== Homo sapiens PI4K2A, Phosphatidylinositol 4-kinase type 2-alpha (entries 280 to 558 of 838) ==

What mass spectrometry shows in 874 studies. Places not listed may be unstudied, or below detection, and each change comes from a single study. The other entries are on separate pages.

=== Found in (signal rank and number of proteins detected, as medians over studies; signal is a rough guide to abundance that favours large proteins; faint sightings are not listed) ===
CuFi-5 cells: no. 2000 of 3700 (1 study)
brain: no. 2500 of 5500 (2 studies, 2300 to 2700)
bone marrow mesenchymal progenitor cells: no. 2000 of 3500 (1 study)
olfactory neuroepithelial cells: no. 1800 of 2900 (1 study)
vertebra: no. 2500 of 5700 (1 study)
HepG2 cells: no. 2800 of 6700 (17 studies, middle half 2300 to 3300)
sonicate fluid: no. 1800 of 2700 (1 study)
enteroids: no. 2700 of 6300 (1 study)
bone marrow stromal stem cells: no. 2100 of 3700 (1 study)
HEK293T cells: no. 2700 of 6300 (28 studies, middle half 2300 to 3600)
gastric cancer cell lines: no. 2900 of 7500 (1 study)
SUM159PT cells: no. 2500 of 5600 (5 studies, 1700 to 3500)
SiHa cells (Homo sapiens with Human papillomavirus type 16): no. 2100 of 3900 (1 study)
fibroblasts: no. 2900 of 7000 (4 studies, 1700 to 3200)
Jurkat cells: no. 2900 of 7100 (10 studies, middle half 2500 to 3200)
LS1034 cells: no. 3000 of 7900 (1 study)
HEK293 cells: no. 2900 of 7100 (32 studies, middle half 2600 to 3300)
HaCaT cells (Homo sapiens with Human alphaherpesvirus 1): no. 2600 of 5800 (1 study)
LS180 cells: no. 3600 of 11000 (1 study)
HSMM-C3 cells: no. 2200 of 4100 (1 study)
RD cells: no. 3100 of 7700 (2 studies, 2400 to 3800)
OV231 cells: no. 3000 of 7200 (1 study)
glioblastoma stem cells: no. 2000 of 3400 (1 study)
HaCaT cells: no. 3200 of 8400 (3 studies, 2700 to 3500)
BLM cells: no. 3100 of 7700 (1 study)
SW1463 cells: no. 3300 of 8600 (1 study)
SH-SY5Y cells: no. 3100 of 7500 (11 studies, middle half 2600 to 3400)
heart left ventricle: no. 2900 of 6800 (2 studies, 2700 to 3100)
A549 cells: no. 2900 of 6500 (23 studies, middle half 2500 to 3400)
SCaBER cells: no. 2600 of 5400 (1 study)
DKFZ-BT40 cells: no. 2700 of 5600 (1 study)
C-28/I2 cells: no. 2200 of 3800 (1 study)
MEG-01 cells: no. 3000 of 7300 (2 studies, 2200 to 3900)
HFF-1 cells (Homo sapiens with Monkeypox virus): no. 2000 of 3000 (1 study)
JeKo-1 cells: no. 2700 of 5500 (1 study)
HFFF-TERT fibroblasts: no. 3000 of 6900 (2 studies, 2900 to 3100)
HPAF-II cells: no. 2500 of 4900 (1 study)
Panc-1 cells: no. 2900 of 6600 (5 studies, 1200 to 3200)
kidney endothelial cells: no. 3300 of 8500 (1 study)
BJ-5ta cells: no. 2900 of 6400 (1 study)
lentoid bodies: no. 3400 of 8700 (1 study)
medulloblastoma: no. 3200 of 7700 (2 studies, 2900 to 3400)
cancer cell lines: no. 3000 of 6900 (2 studies, 2600 to 3500)
luminal progenitor cells: no. 2800 of 5800 (1 study)
blood outgrowth endothelial cells: no. 3300 of 8300 (1 study)
iPSC-derived astrocytes (Homo sapiens with JC polyomavirus): no. 3200 of 7600 (1 study)
HEL cells: no. 2700 of 5500 (1 study)
myocardium: no. 1900 of 2800 (1 study)
midbrain organoids: no. 2900 of 6300 (1 study)
HFFF-TERT fibroblasts (Homo sapiens with Vaccinia virus): no. 3000 of 6900 (2 studies, 3000 to 3100)
CA1 region of hippocampus: no. 2700 of 5300 (1 study)
skin tumor: no. 3000 of 6500 (1 study)
LM2 cells: no. 3200 of 7400 (1 study)
OCI-Ly1 cells: no. 3300 of 7900 (1 study)
temporal cortex: no. 2600 of 4800 (2 studies, 2200 to 2900)
VCaP cells: no. 3100 of 7100 (1 study)
dermal microvascular endothelial cells: no. 3000 of 6700 (2 studies, 2600 to 3500)
SK-HEP-1 cells: no. 2200 of 3600 (1 study)
embryonic stem cells: no. 3100 of 7200 (5 studies, 2100 to 3700)
fibroblasts (Homo sapiens with Murine respirovirus): no. 3200 of 7300 (1 study)
intermediate monocytes: no. 2400 of 4100 (1 study)
cerebral cortex: no. 2800 of 5600 (3 studies, 2600 to 3800)
hepatocytes: no. 2700 of 5200 (2 studies, 2600 to 2800)
hippocampus: no. 2700 of 5300 (1 study)
bone marrow mesenchymal stromal cells: no. 2600 of 4800 (2 studies, 2500 to 2600)
pancreatic islets: no. 2800 of 5800 (2 studies, 2700 to 3000)
iPSC-derived neurons: no. 3100 of 6900 (5 studies, 2100 to 5300)
Panc 10.05 cells: no. 2800 of 5500 (1 study)
lung endothelial cells: no. 3400 of 8500 (1 study)
MDA-MB-415 cells: no. 2400 of 4000 (1 study)
liver: no. 2700 of 5300 (7 studies, 1800 to 3400)
prostate cancer organoids: no. 3200 of 7100 (1 study)
carotid atherosclerotic plaque: no. 2500 of 4400 (1 study)
perirhinal cortex: no. 2600 of 4900 (1 study)
A549-hACE2 cells: no. 3100 of 6700 (1 study)
thyroid gland: no. 2400 of 4100 (2 studies)
liver endothelial cells: no. 3500 of 8400 (1 study)
brown adipocytes: no. 2100 of 3100 (1 study)
trophectoderm-like cells: no. 3500 of 8600 (1 study)
aortic endothelial cells: no. 3500 of 8600 (1 study)
prefrontal cortex: no. 3500 of 8500 (1 study)
A549 cells (Homo sapiens with Severe acute respiratory syndrome coronavirus 2): no. 2900 of 6000 (2 studies, 2900 to 3000)
LNCaP cells: no. 3000 of 6100 (6 studies, 1200 to 3600)
Caco-2 cells (Homo sapiens with Severe acute respiratory syndrome coronavirus 2): no. 3000 of 6300 (2 studies, 2800 to 3200)
cardiac endothelial cells: no. 3500 of 8400 (1 study)
iPSC-derived myoblasts: no. 2900 of 5700 (1 study)
liver spheroids: no. 2900 of 5900 (1 study)
WM239A cells: no. 3200 of 7200 (1 study)
Capan-2 cells: no. 2700 of 4900 (1 study)
LM3 cells: no. 2800 of 5300 (1 study)
embryoid bodies: no. 3200 of 7200 (1 study)
RH36 cells: no. 2500 of 4300 (1 study)
ES-2 cells: no. 2700 of 4800 (1 study)
SK-MEL-147 cells: no. 3400 of 8000 (1 study)
coronary artery endothelial cells: no. 2400 of 3900 (2 studies, 2100 to 2700)
A549-hACE2 cells (Homo sapiens with Severe acute respiratory syndrome coronavirus 2): no. 3200 of 6700 (1 study)
HSC-6 cells: no. 2200 of 3200 (1 study)
induced pluripotent stem cells: no. 3400 of 7800 (12 studies, middle half 2900 to 4800)
ERα-CALUX cells: no. 2700 of 4700 (1 study)
entorhinal cortex: no. 2700 of 4800 (1 study)
QBI-293 cells: no. 3200 of 7000 (1 study)
naive pluripotent stem cells: no. 2600 of 4300 (1 study)
testis: no. 3000 of 5700 (1 study)
MCF-7 cells: no. 3300 of 7000 (14 studies, middle half 2900 to 3700)
Burkitt lymphoma tumor: no. 2700 of 4900 (1 study)
primary hepatocytes: no. 2900 of 5400 (2 studies, 2500 to 3200)
KM12 cells: no. 2600 of 4300 (1 study)
LNCaP AI cells: no. 3200 of 6700 (1 study)
pancreas: no. 3100 of 6200 (3 studies, 1000 to 3700)
brain endothelial cells: no. 3700 of 8500 (1 study)
exocrine pancreas: no. 3000 of 5800 (2 studies, 2800 to 3300)
cultured breast cell line: no. 3300 of 6900 (1 study)
451Lu cells: no. 2500 of 4000 (1 study)
iPSC-derived cardiomyocytes: no. 3200 of 6400 (4 studies, 260 to 3900)
differentiated neural progenitor cells: no. 3100 of 5900 (1 study)
iPSC-derived midbrain dopaminergic neurons: no. 3300 of 6800 (2 studies, 3000 to 3600)
SW480 cells: no. 3400 of 6900 (7 studies, 2600 to 3800)
pelvis: no. 3000 of 5400 (1 study)
lung tumor: no. 3300 of 6800 (2 studies, 2800 to 3900)
KMS-34 cells: no. 2800 of 4700 (1 study)
OVCAR-3 cells: no. 3800 of 8700 (2 studies, 3300 to 4200)
A2780 cells: no. 3500 of 7300 (3 studies, 3400 to 4200)
HCC1937 cells: no. 2600 of 4100 (1 study)
ileum: no. 2400 of 3500 (1 study)
SW620 cells: no. 3500 of 7200 (2 studies, 3000 to 3900)
H1299 cells: no. 3500 of 7500 (2 studies, 3300 to 3700)
trophoblast stem cells: no. 2900 of 5200 (2 studies, 1800 to 4100)
SW1990 cells: no. 3400 of 7000 (1 study)
MOLT-4 cells: no. 3000 of 5600 (2 studies, 2600 to 3500)
HPNE cells: no. 2900 of 4900 (1 study)
prostate cancer cells: no. 3800 of 8400 (2 studies, 1900 to 5600)
kidney: no. 2800 of 4500 (3 studies, 1800 to 2800)
RPTEC/TERT1 cells: no. 2600 of 4000 (1 study)
A549-ACE2 cells: no. 3100 of 5700 (3 studies, 1800 to 3500)
SK-BR-3 cells: no. 3100 of 5600 (1 study)
TEX cells: no. 3400 of 6800 (1 study)
HPAC cells: no. 3300 of 6100 (1 study)
H441 cells: no. 3600 of 7600 (3 studies, 1800 to 4600)
AC16 cells: no. 3400 of 6500 (2 studies, 3200 to 3500)
cerebral organoids: no. 3500 of 6800 (3 studies, 2400 to 3600)
LPS141 cells: no. 3400 of 6600 (1 study)
A549-ACE2 cells (Homo sapiens with Severe acute respiratory syndrome coronavirus 2): no. 3200 of 5700 (3 studies, 1900 to 3500)
A375R cells: no. 3200 of 5600 (1 study)
Ishikawa cells: no. 3500 of 6800 (1 study)
sperm: no. 3600 of 6800 (2 studies, 3100 to 4000)
MOLM-13 cells: no. 3800 of 7600 (2 studies, 3700 to 3900)
pancreatic duct-like organoids: no. 3100 of 5200 (2 studies, 2200 to 4100)
NCI-H2030 cells: no. 3300 of 5600 (2 studies, 3200 to 3300)
intestinal epithelial cell monolayers: no. 3200 of 5500 (1 study)
HMy2.C1R cells: no. 3800 of 7700 (1 study)
MFM223 and MDA-MB-231 cells: no. 3600 of 6900 (1 study)
iPSC-derived cortical neurons: no. 3200 of 5500 (2 studies, 2700 to 3800)
HLE-B3 cells: no. 3000 of 4600 (1 study)
esophagus: no. 3400 of 6000 (1 study)
endothelial colony forming cells: no. 4000 of 8300 (1 study)
HBEC3-KT cells: no. 3000 of 4600 (1 study)
IGROV1 cells: no. 3200 of 5200 (1 study)
MM.1S cells: no. 3700 of 6800 (5 studies, 640 to 4200)
dermal lymphatic endothelial cells: no. 3100 of 4600 (1 study)
DAOY cells: no. 3500 of 5900 (2 studies, 2800 to 4100)
liver metastasis: no. 3800 of 7000 (1 study)
stem cell-derived islets: no. 3100 of 4700 (1 study)
SK-MEL-239 cells: no. 3100 of 4700 (1 study)
DLD-1 cells: no. 3700 of 6600 (5 studies, 2300 to 4000)
peripheral blood mononuclear cells: no. 3500 of 6100 (4 studies, 2200 to 3900)
NCI-H929 cells: no. 4200 of 8500 (1 study)
cortical organoids: no. 3200 of 4900 (4 studies, 2400 to 3400)
NT2-D1 cells: no. 3100 of 4800 (1 study)
Mono-Mac-6 cells: no. 3500 of 6000 (1 study)
frontal cortex: no. 3400 of 5500 (2 studies, 2200 to 4500)
MV4-11 cells: no. 3800 of 7000 (4 studies, 3100 to 4500)
breast: no. 3700 of 6600 (2 studies, 3300 to 4000)
K562 cells: no. 3700 of 6500 (16 studies, middle half 2900 to 4100)
colorectal cancer organoids: no. 3600 of 6300 (2 studies, 3000 to 4200)
AGS cells: no. 3300 of 5300 (3 studies, 2400 to 3400)
ovarian tumor: no. 3900 of 7300 (3 studies, 3000 to 4000)
ML-2 cells: no. 3500 of 5800 (1 study)
CD4+ T cells: no. 4000 of 7700 (2 studies, 2800 to 5300)
SET-2 cells: no. 3500 of 5900 (1 study)
HUVEC-CS cells: no. 3500 of 5900 (1 study)
HK-2 cells (Homo sapiens with Severe acute respiratory syndrome coronavirus 2): no. 3000 of 4300 (1 study)
CD8+ CAR-T cells: no. 3700 of 6400 (1 study)
HT-29 cells: no. 4000 of 7500 (5 studies, 740 to 4600)
iPSC-derived cardiac cells: no. 3800 of 6800 (1 study)
BT-474 cells: no. 4100 of 7700 (2 studies, 3000 to 5100)
pancreatic stroma: no. 3400 of 5300 (1 study)
pelvis bone marrow: no. 3500 of 5500 (1 study)
Calu-3 cells: no. 4000 of 7400 (2 studies, 3300 to 4800)
NIH:OVCAR-3 cells: no. 3300 of 4900 (1 study)
22Rv1 cells: no. 3400 of 5200 (5 studies, 2600 to 4800)
SK-N-BE(2)-C cells: no. 3200 of 4700 (1 study)
kidney tubulointerstitium: no. 3900 of 6800 (1 study)
MM6 cells: no. 3600 of 5900 (1 study)
HFFF-TERT fibroblasts (Homo sapiens with human cytomegalovirus): no. 3600 of 5800 (1 study)
kidney cortex: no. 3800 of 6200 (1 study)
exocrine pancreas parenchyma: no. 3700 of 5900 (1 study)
peripheral blood AML blasts: no. 3600 of 5500 (1 study)
vertebra bone marrow: no. 3600 of 5400 (1 study)
PL-21 cells: no. 3700 of 5700 (1 study)
CD34+ hematopoietic stem/progenitor cells: no. 4000 of 7000 (1 study)
T-ALL cells: no. 4200 of 7500 (1 study)
iPSC-derived neuronal cells: no. 4200 of 7600 (1 study)
neurons: no. 3700 of 5800 (1 study)
intestinal organoid monolayers (Homo sapiens with microbial community): no. 3900 of 6300 (1 study)
transplanted colon organoids: no. 4000 of 6700 (1 study)
A-498 cells: no. 4300 of 7400 (1 study)
2-cell embryo: no. 3900 of 6100 (1 study)
jejunal enteroids: no. 4100 of 6700 (1 study)
double-positive cells: no. 3800 of 5800 (1 study)
neural progenitor cells: no. 4100 of 6700 (2 studies, 3800 to 4400)
TIG-3 cells: no. 4100 of 6700 (1 study)
right atrium: no. 3700 of 5300 (1 study)
Calu-3 cells (Homo sapiens with Severe acute respiratory syndrome coronavirus 2): no. 4400 of 7400 (3 studies, 3400 to 4900)
telencephalic organoids: no. 3900 of 5900 (1 study)
OPM-2 cells: no. 4600 of 8100 (1 study)
stem cell-derived cerebral organoids: no. 3800 of 5600 (1 study)
Ewing sarcoma xenograft tumors (Homo sapiens with Mus musculus): no. 3900 of 5600 (1 study)
patient-derived tumoroids: no. 4200 of 6600 (1 study)
hippocampal graft (Homo sapiens with Mus musculus): no. 4500 of 7600 (1 study)
lymphoma cell lines: no. 5000 of 9100 (1 study)
LS174T cells: no. 4100 of 6000 (1 study)
SIG-M5 cells: no. 4000 of 5800 (1 study)
choroid plexus organoids: no. 4200 of 6300 (1 study)
mobilized peripheral blood CD34+ cells: no. 4800 of 8300 (1 study)
EOL-1 cells: no. 4100 of 5900 (1 study)
jejunal enterocytes: no. 4200 of 6200 (1 study)
H460 cells: no. 4300 of 6500 (1 study)
OCI-AML3 cells: no. 4200 of 6000 (1 study)
MD55A3 cells: no. 4700 of 7700 (1 study)
colon cancer cells: no. 4300 of 6100 (1 study)
LP-1 cells: no. 5000 of 8100 (1 study)
colon organoids: no. 4900 of 7500 (1 study)
leukemic stem/progenitor cells: no. 5100 of 7800 (1 study)
JJN-3 cells: no. 5300 of 8400 (1 study)
SEM cells: no. 5600 of 8100 (1 study)
Merkel cell carcinoma xenograft tumor (Homo sapiens with Mus musculus): no. 7300 of 11000 (1 study)

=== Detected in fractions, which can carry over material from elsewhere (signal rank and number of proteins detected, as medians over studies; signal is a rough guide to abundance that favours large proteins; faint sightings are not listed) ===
glioblastoma cells, mitochondria-associated membranes: no. 68 of 7500 (1 study)
A549 cells, late endosomes (Homo sapiens with Influenza A virus): no. 89 of 7200 (1 study)
HEK293T cells, lysosomes: no. 63 of 2700 (1 study)
ARPE-19 cells, late endosomes: no. 72 of 2400 (1 study)
retinal pigment epithelium, mitochondria-enriched fraction: no. 140 of 4100 (1 study)
K562 cells, lysosomes: no. 160 of 3700 (1 study)
P493-6 cells, membranes: no. 150 of 2700 (1 study)
SHEP21N cells, membranes: no. 170 of 3200 (1 study)
myoblasts, membranes: no. 220 of 3000 (1 study)
ARPE-19 cells, early endosomes: no. 210 of 2600 (1 study)
A549 cells, early endosomes (Homo sapiens with Influenza A virus): no. 370 of 7400 (1 study)
lung adenocarcinoma cell lines, membranes: no. 230 of 2200 (1 study)
DOK cells, migrasomes: no. 240 of 2300 (1 study)
metastatic melanoma tissue, extracellular vesicles: no. 420 of 6000 (1 study)
NGP cells, plasma membrane: no. 420 of 5500 (1 study)
MRC-5 cells, membranes: no. 310 of 2800 (1 study)
YTS-1 cells, extracellular vesicles: no. 120 of 410 (1 study)
NBL-S cells, plasma membrane: no. 440 of 4800 (1 study)
SK-N-BE(2)-C cells, plasma membrane: no. 460 of 4900 (1 study)
rhabdomyosarcoma cells, membranes: no. 460 of 4500 (1 study)
IMR-90 cells, lysosomes: no. 250 of 1300 (1 study)
SH-SY5Y cells, plasma membrane: no. 480 of 4600 (1 study)
K562 cells, lysosomal insoluble fraction: no. 440 of 3600 (1 study)
IMR-5 cells, plasma membrane: no. 500 of 4500 (1 study)
PC-3 cells, extracellular vesicles: no. 450 of 3600 (1 study)
vascular smooth muscle cells, extracellular vesicles: no. 470 of 3900 (1 study)
SK-N-AS cells, plasma membrane: no. 520 of 4400 (1 study)
NB-EBC1 cells, plasma membrane: no. 610 of 5000 (1 study)
PC-3 cells, membranes: no. 590 of 4600 (1 study)
NLF cells, plasma membrane: no. 590 of 4300 (1 study)
fibroblasts, organelles: no. 790 of 6700 (1 study)
N/TERT keratinocytes, cell surface: no. 520 of 2800 (1 study)
Caco-2 cells, extracellular vesicles: no. 410 of 1700 (1 study)
ARPE-19 cells, extracellular vesicles: no. 420 of 1700 (1 study)
fibroblasts, organelles (Homo sapiens with Murine respirovirus): no. 850 of 6700 (1 study)
HEK293T cells, extracellular vesicles: no. 600 of 3400 (2 studies, 230 to 980)
Caco-2 cells, membranes: no. 620 of 2600 (1 study)
engineered vascular tissue, soluble extract: no. 1100 of 8100 (1 study)
PNT2 cells, membranes: no. 680 of 3000 (1 study)
HEK293T cells, REEP5-positive ER membrane vesicles: no. 790 of 3700 (1 study)
Kelly cells, plasma membrane: no. 790 of 3400 (1 study)
LAPC-4 cells, extracellular vesicles: no. 1000 of 5600 (1 study)
engineered vascular tissue, ECM-enriched extract (guanidine): no. 1300 of 7800 (1 study)